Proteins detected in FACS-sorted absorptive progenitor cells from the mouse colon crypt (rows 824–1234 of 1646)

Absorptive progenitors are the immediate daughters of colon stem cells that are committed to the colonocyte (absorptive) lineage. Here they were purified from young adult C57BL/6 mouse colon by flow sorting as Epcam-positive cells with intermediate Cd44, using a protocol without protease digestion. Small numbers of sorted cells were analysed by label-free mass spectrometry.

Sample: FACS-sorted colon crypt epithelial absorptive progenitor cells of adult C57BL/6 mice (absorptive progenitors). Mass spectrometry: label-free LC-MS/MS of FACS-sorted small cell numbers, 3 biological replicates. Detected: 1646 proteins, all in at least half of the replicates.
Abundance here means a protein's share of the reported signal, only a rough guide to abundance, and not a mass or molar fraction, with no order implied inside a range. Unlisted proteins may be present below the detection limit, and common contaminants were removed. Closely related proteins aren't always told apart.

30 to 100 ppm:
* Aars1
* Abcb1a/Abcb1b
* Abcc3
* Abcd3
* Abce1
* Abcf1
* Abhd14b
* Acat2
* Acot8
* Acp6
* Acsl3
* Actl6a
* Actr1a
* Actr2
* Acy1
* Add3
* Adk
* Adrm1
* Adsl
* Afdn
* Afg3l2
* Ahcyl2
* Ahsa1
* Aldh16a1
* Aldh1a1
* Aldh3a2
* Aldh4a1
* Aldh9a1
* Anp32b
* Anxa3
* Anxa7
* Ap1b1
* Ap1m2
* Ap2b1
* APEH_MOUSE (Acylamino-acid-releasing enzyme)
* Apex1
* Api5
* Aprt
* Arf5
* Arfgap3
* Arhgap1
* Arpc1b
* Arpc2
* As3mt
* Atox1
* Atp5f1e
* Atp6v1b2
* B3gnt3
* Bcas1
* Bcat2
* Bclaf1
* Blvra
* Bphl
* C1qbp
* Cacybp
* Cad
* Cand1
* Cant1
* Capn1
* Capzb
* Casp1
* Cast
* Cbs
* Cbx1
* Cbx5
* Cdc37
* Cdc5l
* Cdk1
* Ces2a
* Chd4
* Chga
* Chtop
* Cisd1
* Clpp
* Clpx
* Clta
* CMC2_MOUSE (Calcium-binding mitochondrial carrier protein Aralar2)
* Cndp2
* Cnn1
* Cnpy2
* Coa3
* Cpne3
* Cpq
* Cpsf6
* Cpt1a
* Cryl1
* Csad
* Cstf2
* Ctbp1
* Ctsa
* Dcps
* Dctn1
* Ddb1
* Ddi2
* Ddt
* Ddx6
* Dek
* Dkc1
* Dmbt1
* Dnajb11
* Dnajc3
* Dnm1l
* Dnm2
* Dnpep
* Dsc2
* Dynlrb1
* Edf1
* Efhd2
* Ehhadh
* Eif1ax/Eif1a
* Eif2s2
* Eif3d
* Eif3e
* Eif3f
* Eif3h
* Eif3l
* Eif4a2
* Eif5
* Eif5b
* Emc2
* Emd
* Eml4
* Endod1
* Epb41l2
* Eps8l3
* Erap1
* Ergic1
* Erlin2
* Etf1
* Ewsr1
* Fahd1
* Fam234a
* Farsa
* Farsb
* Fdps
* Fis1
* Ftl1
* G3bp2
* Gadd45gip1
* Galnt12
* Gatad2a
* Gcdh
* Gfm1
* Ggh
* Gipc2
* Glb1
* Glo1
* Glrx3
* Glul
* Gmppa
* Gmppb
* Gmps
* Gnai2
* Golga2
* Golim4
* Golph3l
* Got1
* Gpd1l
* Gpx1
* Gspt1/Gspt2
* Gsta4
* Gstm2
* Gstm3
* Gstt3
* Gusb
* H2-D1
* Hibadh
* Hid1
* Hmgcl
* Hnrnpul1
* Hp1bp3
* Hsd17b2
* Hsd17b8
* Ilf2
* Ilf3
* Impa1
* Ipo5
* Ipo7
* Iqgap2
* Irf2bp2
* Kgd4
* Khdrbs1
* Klc4
* Kpna2
* Larp1
* Limd1
* Llgl2
* Lman2
* Lpp
* Lrba
* Lsm8
* Luc7l2
* Magohb/Magoh
* Maob
* Map4
* Mars1
* Mat2b
* Mavs
* Mccc1
* Mccc2
* Mcee
* Mcu
* MIMIT_MOUSE (Mimitin, mitochondrial)
* Mogs
* MPP6_MOUSE (MAGUK p55 subfamily member 6)
* Mri1
* Mrpl11
* Mrpl23
* Mrpl28
* Mrpl40
* Mrpl46
* Mrps2
* Mrps22
* Mrps23
* Mrps27
* Mrps35
* Mrps5
* Mtch2
* Mthfd1l
* Mtpn
* Myo18a
* Naga
* Nap1l1
* Nap1l4
* Nars1
* Naxd
* Naxe
* Ndrg1
* Ndufa12
* Ndufa3
* Ndufab1
* Ndufb5
* Ndufb7
* Ndufb9
* Ndufs2
* Ndufs4
* Ndufs8
* Nfs1
* Nfu1
* Nipsnap1
* Nipsnap2
* Nipsnap3b
* Nlrx1
* Nomo1
* Nop58
* Npepps
* Nqo1
* Nras/Hras
* Nsf
* Nsun2
* Nucks1
* NUP53_MOUSE (Nucleoporin NUP53)
* Nup93
* Ociad1
* Ola1
* Opa1
* Otub1
* Pafah1b2
* Paics
* Papss1
* Pcbd1
* Pdap1
* Pdcd4
* Pdhx
* Pdlim5
* Pfas
* Pgm2
* Phgdh
* Pitrm1
* Pklr
* Pls1
* Plxnb2
* Pmpca
* Pof1b
* Poldip3
* Ppil1
* Ppp1ca
* Ppp1cb
* Prkar2a
* Prpf40a
* Prps1
* Prpsap1
* Prrc2c
* Psma4
* Psmb2
* Psmb3
* Psmd1
* Psmd11
* Psmd12
* Psmd14
* Psmd3
* Psmd6
* Psme1
* Psme2
* Psme3
* Ptbp3
* Ptgr3
* Ptms
* Puf60
* Pura
* Pycr2
* Qdpr
* Rab18
* Rab5c
* Rabac1
* Rac1
* Rad23b
* Ralb
* Ranbp2
* Rangap1
* Rbm25
* Rbm47
* Rhoa/Rhoc
* Rnps1
* Rpl23
* Rpl32
* Rpl36
* Rpl36a
* Rprd1b
* Rps27l
* Rps6ka3
* Rtn4
* RTRAF
* Ruvbl1
* S100a11
* Safb
* Samm50
* Sars1
* Sart1
* Scfd1
* Scrib
* Sec22b
* Sec23b
* Selenom
* Septin2
* Septin7
* Septin9
* Serpinb5
* Serpinc1
* Sf1
* Sf3b5
* Sfxn1
* Skt
* Slc25a10
* Slc25a11
* Slc25a24
* Slc26a2
* Slc39a7
* Slc3a2
* Slc4a7
* Smarca4
* Smarca5
* Smarcd2
* Smc3
* Smu1
* Snrnp40
* Snrpa
* Snrpa1
* Snrpe
* Snrpg
* Snw1
* Snx2
* Snx5
* Srprb
* Srrm1
* Srrt
* Srsf5
* Ssrp1
* St13
* Stim1
* Stoml2
* Sub1
* Sugt1
* Sult1b1
* Sult1c2
* Sumo1
* Suox
* Supt16h
* SYHC_MOUSE (Histidine--tRNA ligase, cytoplasmic)
* Tcea1
* Tes
* Tfam
* Timm44
* Timm9
* Tjp1
* Tm9sf2
* Tmed9
* Tomm40
* Tomm70
* Top1
* Top2a
* Tpd52
* Ttc38
* Txndc12
* Txndc17
* U2af2
* Ubap2l
* Ube2l3
* Ubqln1
* Ubtf
* Uso1
* Usp14
* Vps35
* Wdr5
* Xpo1
* Xrn2
* Yars1
* Ybx3
* Zc3h18
* Znf207
* Znf638